# Homo sapiens Ethanolaminephosphotransferase 1 (EPT1)

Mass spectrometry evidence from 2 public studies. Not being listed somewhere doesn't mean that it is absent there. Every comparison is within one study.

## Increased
- day 4 of differentiation vs day 0 iPSCs — human Ff-I01 iPSCs differentiated into hepatocyte-like cells in 2D culture — 5.9x (n=2)
- day 7 of differentiation vs day 0 iPSCs — human Ff-I01 iPSCs differentiated into hepatocyte-like cells in 2D culture — 7.3x (n=3)
- day 9 of differentiation vs day 0 iPSCs — human Ff-I01 iPSCs differentiated into hepatocyte-like cells in 2D culture — 6.7x (n=3)
- day 11 of differentiation vs day 0 iPSCs — human Ff-I01 iPSCs differentiated into hepatocyte-like cells in 2D culture — 5.9x (n=3); this study has 3 more such comparisons
- day 59 duct-like organoids vs day 13 pancreatic progenitors — pancreatic cells differentiated in vitro from human embryonic stem cell line HUES8 — 1.4x (n=3)